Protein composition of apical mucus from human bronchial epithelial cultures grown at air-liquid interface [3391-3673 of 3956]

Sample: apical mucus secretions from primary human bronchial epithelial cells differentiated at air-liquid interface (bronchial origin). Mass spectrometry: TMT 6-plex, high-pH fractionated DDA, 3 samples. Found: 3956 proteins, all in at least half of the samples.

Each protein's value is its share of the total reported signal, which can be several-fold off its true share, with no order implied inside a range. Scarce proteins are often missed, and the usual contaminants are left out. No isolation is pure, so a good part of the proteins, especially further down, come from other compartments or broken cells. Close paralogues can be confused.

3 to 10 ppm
Alpha- and gamma-adaptin-binding protein p34 (AAGAB) [Q6PD74]: usual location: cytoplasm and cytosol; 4-aminobutyrate aminotransferase, mitochondrial (ABAT) [P80404]: usual location: mitochondrion; Alpha/beta hydrolase domain-containing protein 17B (ABHD17B) [Q5VST6]: usual location: cell membrane and recycling endosome membrane; Acetyl-coenzyme A synthetase 2-like, mitochondrial (ACSS1) [Q9NUB1]: usual location: mitochondrion; A-kinase anchor protein 13 (AKAP13) [Q12802]: usual location: cytoplasm and cytosol; Ankyrin repeat and SAM domain-containing protein 1A (ANKS1A) [Q92625]: usual location: cytoplasm and cell projection; Anoctamin-10 (ANO10) [Q9NW15]: usual location: cell membrane; Rho guanine nucleotide exchange factor 11 (ARHGEF11) [O15085]: usual location: cytoplasm and membrane; Armadillo repeat-containing protein 6 (ARMC6) [Q6NXE6]; ATP synthase F(0) complex subunit j, mitochondrial (ATP5MJ) [P56378]: usual location: mitochondrion; ATP synthase F(0) complex subunit k, mitochondrial (ATP5MK) [Q96IX5]: usual location: mitochondrion; V-type proton ATPase subunit F (ATP6V1F) [Q16864]: usual location: cytoplasmic vesicle and secretory vesicle; Beta-1,4-galactosyltransferase 3 (B4GALT3) [O60512]: usual location: Golgi; BBSome complex member BBS4 (BBS4) [Q96RK4]: usual location: cytoplasm and cytoskeleton; BRCA2 and CDKN1A-interacting protein (BCCIP) [Q9P287]: usual location: nucleus and cytoplasm; 2-oxoisovalerate dehydrogenase subunit beta, mitochondrial (BCKDHB) [P21953]: usual location: mitochondrion; Beclin-1 (BECN1) [Q14457]: usual location: cytoplasm and Golgi; Myc box-dependent-interacting protein 1 (BIN1) [O00499]: usual location: nucleus and cytoplasm; ADP-ribosyl cyclase/cyclic ADP-ribose hydrolase 2 (BST1) [Q10588]: usual location: cell membrane; Uncharacterized protein C11orf52 (C11orf52) [Q96A22]; UPF0696 protein C11orf68 (C11orf68) [Q9H3H3]; Coiled-coil domain-containing protein 170 (CCDC170) [Q8IYT3]: usual location: Golgi; Protein CDV3 homolog (CDV3) [Q9UKY7]: usual location: cytoplasm; Cilia- and flagella-associated protein 58 (CFAP58) [Q5T655]: usual location: cell projection and cilium; Chromodomain-helicase-DNA-binding protein 4 (CHD4) [Q14839]: usual location: nucleus and cytoplasm.
Charged multivesicular body protein 6 (CHMP6) [Q96FZ7]: usual location: endomembrane system and endosome membrane; H(+)/Cl(-) exchange transporter 7 (CLCN7) [P51798]: usual location: lysosome; Methylosome subunit pICln (CLNS1A) [P54105]: usual location: cytoplasm and cytosol; Conserved oligomeric Golgi complex subunit 3 (COG3) [Q96JB2]: usual location: Golgi; COMM domain-containing protein 2 (COMMD2) [Q86X83]: usual location: cytoplasm; COP9 signalosome complex subunit 8 (COPS8) [Q99627]: usual location: cytoplasm and nucleus; Cleavage and polyadenylation specificity factor subunit 1 (CPSF1) [Q10570]: usual location: nucleus and nucleoplasm; Carnitine O-palmitoyltransferase 1, liver isoform (CPT1A) [P50416]: usual location: mitochondrion; CRACD-like protein (CRACDL) [Q6NV74]; Cleavage stimulation factor subunit 2 (CSTF2) [P33240]: usual location: nucleus; Serine/threonine-protein kinase DCLK1 (DCLK1) [O15075]; Putative DENN domain-containing protein 10 B (DENND10P1) [Q6NSW5]: usual location: late endosome; Disks large homolog 3 (DLG3) [Q92796]; Dedicator of cytokinesis protein 6 (DOCK6) [Q96HP0]: usual location: cytoplasm and perinuclear region; Dual oxidase maturation factor 2 (DUOXA2) [Q1HG44]: usual location: endoplasmic reticulum; Band 4.1-like protein 5 (EPB41L5) [Q9HCM4]: usual location: cytoplasm and cell junction; Epidermal growth factor receptor substrate 15 (EPS15) [P42566]: usual location: cytoplasm and cell membrane; Protein FAM114A2 (FAM114A2) [Q9NRY5]; Protein FAM177A1 (FAM177A1) [Q8N128]; Protein FAM91A1 (FAM91A1) [Q658Y4]: usual location: Golgi and cytoplasmic vesicle; Four and a half LIM domains protein 1 (FHL1) [Q13642]: usual location: cytoplasm and nucleus; Four and a half LIM domains protein 3 (FHL3) [Q13643]: usual location: nucleus and cytoplasm; Formin-binding protein 1 (FNBP1) [Q96RU3]: usual location: cytoplasm and cytoskeleton; Guanylate-binding protein 4 (GBP4) [Q96PP9]: usual location: Golgi and cytoplasm; Glucoside xylosyltransferase 1 (GXYLT1) [Q4G148]: usual location: membrane.
Heat shock 70 kDa protein 14 (HSPA14) [Q0VDF9]: usual location: cytoplasm and cytosol; NF-kappa-B essential modulator (IKBKG) [Q9Y6K9]: usual location: cytoplasm and nucleus; IQ motif and SEC7 domain-containing protein 1 (IQSEC1) [Q6DN90]: usual location: cytoplasm and nucleus; Integrin alpha-1 (ITGA1) [P56199]: usual location: membrane; Intersectin-1 (ITSN1) [Q15811]: usual location: endomembrane system and synapse; Jupiter microtubule associated homolog 1 (JPT1) [Q9UK76]: usual location: nucleus and cytoplasm; Beta-1,3-N-acetylglucosaminyltransferase lunatic fringe (LFNG) [Q8NES3]: usual location: Golgi; Serine/threonine-protein kinase LMTK2 (LMTK2) [Q8IWU2]: usual location: membrane; Lymphocyte antigen 6D (LY6D) [Q14210]: usual location: cell membrane; Protein LZIC (LZIC) [Q8WZA0]; m-AAA protease-interacting protein 1, mitochondrial (MAIP1) [Q8WWC4]: usual location: mitochondrion; Mucosa-associated lymphoid tissue lymphoma translocation protein 1 (MALT1) [Q9UDY8]: usual location: cytoplasm and perinuclear region; Myeloid leukemia factor 1 (MLF1) [P58340]: usual location: cytoplasm and nucleus; Target of rapamycin complex subunit LST8 (MLST8) [Q9BVC4]: usual location: lysosome and cytoplasm; 5-formyltetrahydrofolate cyclo-ligase (MTHFS) [P49914]: usual location: cytoplasm; Metaxin-2 (MTX2) [O75431]: usual location: mitochondrion; N-acetylglucosamine-1-phosphodiester alpha-N-acetylglucosaminidase (NAGPA) [Q9UK23]: usual location: Golgi; Neurobeachin-like protein 1 (NBEAL1) [Q6ZS30]; NADH dehydrogenase [ubiquinone] 1 alpha subcomplex subunit 12 (NDUFA12) [Q9UI09]: usual location: mitochondrion; NADH dehydrogenase [ubiquinone] 1 alpha subcomplex subunit 9, mitochondrial (NDUFA9) [Q16795]: usual location: mitochondrion; NADH dehydrogenase [ubiquinone] 1 subunit C2 (NDUFC2) [O95298]: usual location: mitochondrion; Nidogen-2 (NID2) [Q14112]: usual location: secreted and extracellular space; Neurolysin, mitochondrial (NLN) [Q9BYT8]: usual location: mitochondrion and cytoplasm; NudC domain-containing protein 3 (NUDCD3) [Q8IVD9]; Nucleotide triphosphate diphosphatase NUDT15 (NUDT15) [Q9NV35].
Nuclear pore complex protein Nup133 (NUP133) [Q8WUM0]: usual location: nucleus and nuclear pore complex; Nuclear pore complex protein Nup160 (NUP160) [Q12769]: usual location: nucleus and nuclear pore complex; Opioid growth factor receptor (OGFR) [Q9NZT2]: usual location: cytoplasm and nucleus; OTU domain-containing protein 7B (OTUD7B) [Q6GQQ9]: usual location: cytoplasm and nucleus; Oxidation resistance protein 1 (OXR1) [Q8N573]: usual location: mitochondrion; Parkin coregulated gene protein (PACRG) [Q96M98]: usual location: cytoplasm and cytoskeleton; Phosphofurin acidic cluster sorting protein 1 (PACS1) [Q6VY07]: usual location: Golgi; Protein mono-ADP-ribosyltransferase PARP10 (PARP10) [Q53GL7]: usual location: nucleus and nucleolus; Protein PAXX (PAXX) [Q9BUH6]: usual location: nucleus and chromosome; Pre-B-cell leukemia transcription factor-interacting protein 1 (PBXIP1) [Q96AQ6]: usual location: cytoplasm and cytoskeleton; Pleckstrin homology-like domain family B member 2 (PHLDB2) [Q86SQ0]: usual location: cytoplasm and cell cortex; Pleckstrin homology domain-containing family A member 7 (PLEKHA7) [Q6IQ23]: usual location: cell junction and adherens junction; DNA-directed RNA polymerase II subunit RPB1 (POLR2A) [P24928]: usual location: nucleus and cytoplasm; Platelet basic protein (PPBP) [P02775]: usual location: secreted; Liprin-alpha-1 (PPFIA1) [Q13136]: usual location: cytoplasm and cell cortex; Phostensin (PPP1R18) [Q6NYC8]: usual location: cytoplasm and cytoskeleton; Serine/threonine-protein phosphatase 6 regulatory subunit 2 (PPP6R2) [O75170]: usual location: cytoplasm; Pre-mRNA-splicing factor 38B (PRPF38B) [Q5VTL8]: usual location: nucleus; Proteasome assembly chaperone 2 (PSMG2) [Q969U7]: usual location: nucleus; Ras-related protein Rab-32 (RAB32) [Q13637]: usual location: mitochondrion and cytoplasmic vesicle; Rab-like protein 6 (RABL6) [Q3YEC7]: usual location: cytoplasm and nucleus; Rho-related GTP-binding protein RhoQ (RHOQ) [P17081]: usual location: cytoplasm and cell membrane; Rapamycin-insensitive companion of mTOR (RICTOR) [Q6R327]: usual location: cell membrane and endoplasmic reticulum; GTP-binding protein Rit1 (RIT1) [Q92963]: usual location: cell membrane; Ras-related GTP-binding protein C (RRAGC) [Q9HB90]: usual location: cytoplasm and nucleus.
Store-operated calcium entry-associated regulatory factor (SARAF) [Q96BY9]: usual location: endoplasmic reticulum; Serine--tRNA ligase, mitochondrial (SARS2) [Q9NP81]: usual location: mitochondrion; Secretory carrier-associated membrane protein 3 (SCAMP3) [O14828]: usual location: membrane; N-terminal kinase-like protein (SCYL1) [Q96KG9]: usual location: cytoplasm and cytoskeleton; NAD-dependent protein deacylase sirtuin-5, mitochondrial (SIRT5) [Q9NXA8]: usual location: mitochondrion and cytoplasm; Long-chain fatty acid transport protein 4 (SLC27A4) [Q6P1M0]: usual location: endoplasmic reticulum; Glucose-6-phosphate exchanger SLC37A2 (SLC37A2) [Q8TED4]: usual location: endoplasmic reticulum; Structural maintenance of chromosomes protein 1A (SMC1A) [Q14683]: usual location: nucleus and chromosome; WD40 repeat-containing protein SMU1 (SMU1) [Q2TAY7]: usual location: cytoplasm and nucleus; Alpha-synuclein (SNCA) [P37840]: usual location: cytoplasm and membrane; Serine/arginine repetitive matrix protein 1 (SRRM1) [Q8IYB3]: usual location: nucleus; Metalloreductase STEAP3 (STEAP3) [Q658P3]: usual location: endosome membrane; Syntaxin-12 (STX12) [Q86Y82]: usual location: endosome membrane and Golgi; E3 ubiquitin-protein ligase synoviolin (SYVN1) [Q86TM6]: usual location: endoplasmic reticulum; TGF-beta-activated kinase 1 and MAP3K7-binding protein 1 (TAB1) [Q15750]: usual location: cytoplasm and cytosol; Transcriptional enhancer factor TEF-1 (TEAD1) [P28347]: usual location: nucleus; Thymocyte nuclear protein 1 (THYN1) [Q9P016]: usual location: nucleus; Transmembrane emp24 domain-containing protein 1 (TMED1) [Q13445]: usual location: cell membrane and endoplasmic reticulum; Mechanosensitive cation channel TMEM63A (TMEM63A) [O94886]: usual location: lysosome and early endosome membrane; Transmembrane protein 65 (TMEM65) [Q6PI78]: usual location: cell membrane and mitochondrion; Transmembrane protein 87A (TMEM87A) [Q8NBN3]: usual location: cell membrane and Golgi; TNF receptor-associated factor 3 (TRAF3) [Q13114]: usual location: cytoplasm and endosome; E3 ubiquitin-protein ligase TRAF7 (TRAF7) [Q6Q0C0]: usual location: cytoplasmic vesicle and cytoplasm; U2 snRNP-associated SURP motif-containing protein (U2SURP) [O15042]: usual location: nucleus; Ubiquitin-associated protein 1 (UBAP1) [Q9NZ09]: usual location: cytoplasm and cytosol.
Ubiquitin-associated and SH3 domain-containing protein B (UBASH3B) [Q8TF42]: usual location: cytoplasm and nucleus; Nucleolar transcription factor 1 (UBTF) [P17480]: usual location: nucleus and nucleolus; WD repeat-containing protein 18 (WDR18) [Q9BV38]: usual location: nucleus and nucleolus; WD repeat-containing protein 20 (WDR20) [Q8TBZ3]: usual location: cytoplasm and nucleus; tRNA (34-2'-O)-methyltransferase regulator WDR6 (WDR6) [Q9NNW5]: usual location: cytoplasm; Protein Wnt-7b (WNT7B) [P56706]: usual location: secreted and extracellular space; WW domain-containing transcription regulator protein 1 (WWTR1) [Q9GZV5]: usual location: nucleus and cytoplasm; DNA repair protein XRCC1 (XRCC1) [P18887]: usual location: nucleus and chromosome; Zinc finger matrin-type protein 2 (ZMAT2) [Q96NC0]: usual location: nucleus.

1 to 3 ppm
Actin-binding LIM protein 1 (ABLIM1) [O14639]: usual location: cytoplasm and cytoskeleton; Adhesion G protein-coupled receptor E2 (ADGRE2) [Q9UHX3]: usual location: cell membrane and cell projection; ADP-dependent glucokinase (ADPGK) [Q9BRR6]: usual location: secreted; Dolichyl-phosphate beta-glucosyltransferase (ALG5) [Q9Y673]: usual location: endoplasmic reticulum; Alpha-1,2-mannosyltransferase ALG9 (ALG9) [Q9H6U8]: usual location: endoplasmic reticulum; N-acetylglucosamine-6-phosphate deacetylase (AMDHD2) [Q9Y303]; Apoptotic protease-activating factor 1 (APAF1) [O14727]: usual location: cytoplasm; Cyclic AMP-dependent transcription factor ATF-6 alpha (ATF6) [P18850]: usual location: endoplasmic reticulum and Golgi.
Cyclic AMP-dependent transcription factor ATF-6 beta (ATF6B) [Q99941]: usual location: endoplasmic reticulum and nucleus; Lipid droplet-regulating VLDL assembly factor AUP1 (AUP1) [Q9Y679]: usual location: endoplasmic reticulum and lipid droplet; B9 domain-containing protein 1 (B9D1) [Q9UPM9]: usual location: cytoplasm and cytoskeleton; Gamma-butyrobetaine dioxygenase (BBOX1) [O75936]: usual location: cytoplasm; Branched-chain alpha-ketoacid dehydrogenase kinase (BCKDK) [O14874]: usual location: mitochondrion; Protein bicaudal D homolog 2 (BICD2) [Q8TD16]: usual location: Golgi and cytoplasm; B box and SPRY domain-containing protein (BSPRY) [Q5W0U4]: usual location: cytoplasm and membrane; Ubiquitin-conjugating enzyme E2 R1 (CDC34) [P49427]: usual location: cytoplasm and nucleus.
Hsp90 co-chaperone Cdc37-like 1 (CDC37L1) [Q7L3B6]: usual location: cytoplasm; Cadherin-related family member 4 (CDHR4) [A6H8M9]: usual location: membrane; CDKN2A-interacting protein (CDKN2AIP) [Q9NXV6]: usual location: nucleus and nucleoplasm; Carbohydrate sulfotransferase 14 (CHST14) [Q8NCH0]: usual location: Golgi; Cold-inducible RNA-binding protein (CIRBP) [Q14011]: usual location: nucleus and nucleoplasm; Claudin domain-containing protein 1 (CLDND1) [Q9NY35]: usual location: cell junction and tight junction; Putative lipid scramblase CLPTM1 (CLPTM1) [O96005]: usual location: membrane; Collagen alpha-2(I) chain (COL1A2) [P08123]: usual location: secreted and extracellular space.
Collagen alpha-2(IV) chain (COL4A2) [P08572]: usual location: secreted and extracellular space; COMM domain containing 6 (COMMD6) [A0A3Q1M2B5]; Cytochrome c oxidase subunit 6C (COX6C) [P09669]: usual location: mitochondrion; Casein kinase II subunit alpha' (CSNK2A2) [P19784]: usual location: nucleus and cytoplasm; C-X-C motif chemokine 16 (CXCL16) [Q9H2A7]: usual location: cell membrane and secreted; Cytochrome c1, heme protein, mitochondrial (CYC1) [P08574]: usual location: mitochondrion; DNA damage-binding protein 2 (DDB2) [Q92466]: usual location: nucleus and chromosome; Polyprenol dehydrogenase (DHRSX) [Q8N5I4]: usual location: lipid droplet and secreted.
Diphthine methyl ester synthase (DPH5) [Q9H2P9]; EGF-containing fibulin-like extracellular matrix protein 2 (EFEMP2) [O95967]: usual location: secreted and extracellular space; Exocyst complex component 6 (EXOC6) [Q8TAG9]: usual location: cytoplasm and perinuclear region; Pseudokinase FAM20A (FAM20A) [Q96MK3]: usual location: secreted and Golgi; Bis(5'-adenosyl)-triphosphatase (FHIT) [P49789]: usual location: cytoplasm and mitochondrion; Leucine-rich repeat transmembrane protein FLRT2 (FLRT2) [O43155]: usual location: cell membrane and endoplasmic reticulum; Leucine-rich repeat transmembrane protein FLRT3 (FLRT3) [Q9NZU0]: usual location: cell membrane and presynaptic cell membrane; Fructosamine-3-kinase (FN3K) [Q9H479].
Fucose-1-phosphate guanylyltransferase (FPGT) [O14772]: usual location: cytoplasm; N-acetylgalactosamine kinase (GALK2) [Q01415]; Glutathione hydrolase 7 (GGT7) [Q9UJ14]: usual location: membrane; ARF GTPase-activating protein GIT2 (GIT2) [Q14161]; Probable glutathione peroxidase 8 (GPX8) [Q8TED1]: usual location: membrane; Gasdermin-B (GSDMB) [Q8TAX9]: usual location: cytoplasm and cell membrane; Gasdermin-C (GSDMC) [Q9BYG8]: usual location: cytoplasm and cytosol; Gasdermin-E (GSDME) [O60443]: usual location: cell membrane and cytoplasm.
GTP-binding protein 2 (GTPBP2) [Q9BX10]; HEAT repeat-containing protein 5A (HEATR5A) [Q86XA9]; Hypoxia-inducible factor 1-alpha inhibitor (HIF1AN) [Q9NWT6]: usual location: nucleus and cytoplasm; Hsp70-binding protein 1 (HSPBP1) [Q9NZL4]; Islet cell autoantigen 1 (ICA1) [Q05084]: usual location: cytoplasm and cytosol; Interferon gamma receptor 1 (IFNGR1) [P15260]: usual location: cell membrane; Intraflagellar transport protein 74 homolog (IFT74) [Q96LB3]: usual location: cell projection and cilium; Intraflagellar transport protein 88 homolog (IFT88) [Q13099]: usual location: cytoplasm and cytoskeleton.
Integrin beta-3 (ITGB3) [P05106]: usual location: cell membrane and cell projection; Uncharacterized protein KIAA1671 (KIAA1671) [Q9BY89]; La-related protein 7 (LARP7) [Q4G0J3]: usual location: nucleus and nucleoplasm; Lipase maturation factor 2 (LMF2) [Q9BU23]: usual location: endoplasmic reticulum; DISP complex protein LRCH3 (LRCH3) [Q96II8]: usual location: cytoplasm; Leucine-rich repeat-containing protein 40 (LRRC40) [Q9H9A6]; E3 ubiquitin-protein ligase LRSAM1 (LRSAM1) [Q6UWE0]: usual location: cytoplasm; Target of rapamycin complex 2 subunit MAPKAP1 (MAPKAP1) [Q9BPZ7]: usual location: cell membrane and endoplasmic reticulum.
Matrilin-3 (MATN3) [O15232]: usual location: secreted; Membrane-bound glycerophospholipid O-acyltransferase 2 (MBOAT2) [Q6ZWT7]: usual location: endoplasmic reticulum; Magnesium-dependent phosphatase 1 (MDP1) [Q86V88]; E3 ubiquitin-protein ligase Midline-1 (MID1) [O15344]: usual location: cytoplasm and cytoskeleton; E3 ubiquitin-protein ligase makorin-2 (MKRN2) [Q9H000]: usual location: cytoplasm and nucleus; Large ribosomal subunit protein uL2m (MRPL2) [Q5T653]: usual location: mitochondrion; Large ribosomal subunit protein bL21m (MRPL21) [Q7Z2W9]: usual location: mitochondrion; Small ribosomal subunit protein mS26 (MRPS26) [Q9BYN8]: usual location: mitochondrion.
Small ribosomal subunit protein uS9m (MRPS9) [P82933]: usual location: mitochondrion; Myotubularin-related protein 12 (MTMR12) [Q9C0I1]: usual location: cytoplasm and sarcoplasmic reticulum; Unconventional myosin-IXb (MYO9B) [Q13459]: usual location: cytoplasm and cell cortex; NAD kinase 2, mitochondrial (NADK2) [Q4G0N4]: usual location: mitochondrion; NADH dehydrogenase [ubiquinone] 1 beta subcomplex subunit 9 (NDUFB9) [Q9Y6M9]: usual location: mitochondrion; NADH dehydrogenase [ubiquinone] iron-sulfur protein 4, mitochondrial (NDUFS4) [O43181]: usual location: mitochondrion; Neurofibromin (NF1) [P21359]: usual location: nucleus and nucleolus; NACHT, LRR and PYD domains-containing protein 2 (NLRP2) [Q9NX02]: usual location: cytoplasm.
NLR family member X1 (NLRX1) [Q86UT6]: usual location: mitochondrion; Nucleoside diphosphate kinase homolog 7 (NME7) [Q9Y5B8]: usual location: cytoplasm and cytoskeleton; Protein numb homolog (NUMB) [P49757]: usual location: cell membrane and endosome membrane; Nucleoporin Nup37 (NUP37) [Q8NFH4]: usual location: chromosome and centromere; OCIA domain-containing protein 1 (OCIAD1) [Q9NX40]: usual location: endosome; Proteasomal ATPase-associated factor 1 (PAAF1) [Q9BRP4]; Protein mono-ADP-ribosyltransferase PARP12 (PARP12) [Q9H0J9]: usual location: nucleus and Golgi; Phosphatidylcholine transfer protein (PCTP) [Q9UKL6]: usual location: cytoplasm.
Phosducin-like protein (PDCL) [Q13371]: usual location: cell projection and cilium; Protein disulfide-isomerase A5 (PDIA5) [Q14554]: usual location: endoplasmic reticulum; Phosphoinositide 3-kinase regulatory subunit 4 (PIK3R4) [Q99570]: usual location: late endosome and cytoplasmic vesicle; Cytosolic phospholipase A2 (PLA2G4A) [P47712]: usual location: cytoplasm and Golgi; Pinin (PNN) [Q9H307]: usual location: nucleus and cell junction; Polymerase delta-interacting protein 2 (POLDIP2) [Q9Y2S7]: usual location: mitochondrion and nucleus; DNA-directed RNA polymerases I, II, and III subunit RPABC1 (POLR2E) [P19388]: usual location: nucleus and nucleolus; Serum paraoxonase/arylesterase 2 (PON2) [Q15165]: usual location: membrane.
E3 ubiquitin-protein ligase PPP1R11 (PPP1R11) [O60927]; Serine/threonine-protein phosphatase 2A 56 kDa regulatory subunit alpha isoform (PPP2R5A) [Q15172]: usual location: cytoplasm and nucleus; Prolyl endopeptidase-like (PREPL) [Q4J6C6]: usual location: cytoplasm and cytosol; Pregnancy-specific beta-1-glycoprotein 4 (PSG4) [Q00888]: usual location: secreted; Proteasome activator complex subunit 4 (PSME4) [Q14997]: usual location: cytoplasm and cytosol; Phosphatidylserine synthase 1 (PTDSS1) [P48651]: usual location: endoplasmic reticulum; Prostaglandin G/H synthase 2 (PTGS2) [P35354]: usual location: microsome membrane and endoplasmic reticulum; Ras-related protein Rab-31 (RAB31) [Q13636]: usual location: Golgi and early endosome.
RNA-binding protein 10 (RBM10) [P98175]: usual location: nucleus; RNA-binding motif, single-stranded-interacting protein 1 (RBMS1) [P29558]: usual location: nucleus; RNA-binding motif, single-stranded-interacting protein 2 (RBMS2) [Q15434]: usual location: nucleus; Retinol dehydrogenase 13 (RDH13) [Q8NBN7]: usual location: mitochondrion; E3 ubiquitin-protein ligase RNF14 (RNF14) [Q9UBS8]: usual location: cytoplasm and nucleus; Ribosomal L1 domain-containing protein 1 (RSL1D1) [O76021]: usual location: nucleus and nucleolus; Serine dehydratase-like (SDSL) [Q96GA7]; Protein adenylyltransferase SelO, mitochondrial (SELENOO) [Q9BVL4]: usual location: mitochondrion.
Serine incorporator 1 (SERINC1) [Q9NRX5]: usual location: endoplasmic reticulum; Serine incorporator 3 (SERINC3) [Q13530]: usual location: cell membrane and Golgi; Sedoheptulokinase (SHPK) [Q9UHJ6]: usual location: cytoplasm; Sodium-dependent phosphate transporter 2 (SLC20A2) [Q08357]: usual location: cell membrane and apical cell membrane; Long-chain fatty acid transport protein 2 (SLC27A2) [O14975]: usual location: endoplasmic reticulum and peroxisome; Solute carrier family 2, facilitated glucose transporter member 3 (SLC2A3) [P11169]: usual location: cell membrane and perikaryon; Zinc transporter 7 (SLC30A7) [Q8NEW0]: usual location: Golgi and cytoplasmic vesicle; Sodium-coupled neutral amino acid symporter 2 (SLC38A2) [Q96QD8]: usual location: cell membrane.
Structural maintenance of chromosomes protein 3 (SMC3) [Q9UQE7]: usual location: nucleus and chromosome; Kunitz-type protease inhibitor 2 (SPINT2) [O43291]: usual location: cell membrane and cytoplasm; Signal peptide peptidase-like 2B (SPPL2B) [Q8TCT7]: usual location: cell membrane and Golgi; Signal recognition particle receptor subunit alpha (SRPRA) [P08240]: usual location: endoplasmic reticulum; Signal transducer and activator of transcription 2 (STAT2) [P52630]: usual location: cytoplasm and nucleus; Serine/threonine-protein kinase 11-interacting protein (STK11IP) [Q8N1F8]: usual location: cytoplasm; Syntaxin-18 (STX18) [Q9P2W9]: usual location: endoplasmic reticulum and Golgi; Tectonin beta-propeller repeat-containing protein 1 (TECPR1) [Q7Z6L1]: usual location: cytoplasmic vesicle and autophagosome membrane.
Transcription factor E3 (TFE3) [P19532]: usual location: cytoplasm and cytosol; Delta(14)-sterol reductase TM7SF2 (TM7SF2) [O76062]: usual location: microsome membrane and endoplasmic reticulum; Mechanosensitive cation channel TMEM63B (TMEM63B) [Q5T3F8]: usual location: cell membrane and endoplasmic reticulum; Protein disulfide-isomerase TMX3 (TMX3) [Q96JJ7]: usual location: endoplasmic reticulum; Tumor necrosis factor ligand superfamily member 9 (TNFSF9) [P41273]: usual location: membrane; DNA topoisomerase 2-beta (TOP2B) [Q02880]: usual location: nucleus and nucleolus; Torsin-1A-interacting protein 1 (TOR1AIP1) [Q5JTV8]: usual location: nucleus; Torsin-3A (TOR3A) [Q9H497]: usual location: cytoplasm and endoplasmic reticulum.
TP53-binding protein 1 (TP53BP1) [Q12888]: usual location: nucleus and chromosome; Tetratricopeptide repeat protein 39A (TTC39A) [Q5SRH9]; Tetratricopeptide repeat protein 7A (TTC7A) [Q9ULT0]: usual location: cytoplasm and cell membrane; UBX domain-containing protein 7 (UBXN7) [O94888]: usual location: nucleus; Protein unc-93 homolog B1 (UNC93B1) [Q9H1C4]: usual location: endoplasmic reticulum and endosome; Regulator of nonsense transcripts 2 (UPF2) [Q9HAU5]: usual location: cytoplasm and perinuclear region; Vesicle-associated membrane protein 5 (VAMP5) [O95183]: usual location: cell membrane and endomembrane system; WD repeat-containing protein 37 (WDR37) [Q9Y2I8]: usual location: cytoplasm and nucleus.
WD repeat-containing protein 43 (WDR43) [Q15061]: usual location: nucleus and nucleolus; Protein archease (ZBTB8OS) [Q8IWT0]; Zinc finger MYM-type protein 4 (ZMYM4) [Q5VZL5]; Zinc finger protein ZPR1 (ZPR1) [O75312]: usual location: nucleus and nucleolus; Zinc finger ZZ-type and EF-hand domain-containing protein 1 (ZZEF1) [O43149].